== Formin-binding protein 1-like (fnbp1l), Danio rerio ==

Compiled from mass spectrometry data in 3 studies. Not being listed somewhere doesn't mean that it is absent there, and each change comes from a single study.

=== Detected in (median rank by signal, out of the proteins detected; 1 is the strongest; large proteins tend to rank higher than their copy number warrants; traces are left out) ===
- embryo [rank 2700 of 3800 (1 study)]
- PAC2 cells [rank 3800 of 6400 (1 study)]
- larval trunk [rank 3600 of 5700 (1 study)]